**Caenorhabditis elegans ida-1 – Receptor-type tyrosine-protein phosphatase-like ida-1 [G5EGJ5]**

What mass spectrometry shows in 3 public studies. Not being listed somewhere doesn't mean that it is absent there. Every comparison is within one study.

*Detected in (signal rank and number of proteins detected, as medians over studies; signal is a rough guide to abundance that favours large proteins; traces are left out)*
• young adult; rank 2600 of 4900 (1 study)

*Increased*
• soluble fraction of lysate from non-synchronized hsp-17 deletion Caenorhabditis elegans heated at 37 °C | added Hsp17 vs no added chaperone | 1.7-fold (n=4)

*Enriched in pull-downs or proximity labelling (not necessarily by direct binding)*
• antiserum co-immunoprecipitations from lysate of mixed-stage Caenorhabditis elegans worms | Sip1 pull-down vs pre-immune serum control, at 20 °C | 2.1-fold (n=3)
• streptavidin pull-downs of biotinylated proteins from whole L4/young adult Caenorhabditis elegans MP3 strain | SUTU-7::TurboID pull-down vs SEC-61.B TurboID control | 3-fold (n=3)
• streptavidin pull-downs of biotinylated proteins from whole L4/young adult Caenorhabditis elegans MP3 strain | SUTU-7::TurboID pull-down in maco-1 mutant vs SEC-61.B TurboID control | 4.9-fold (n=3)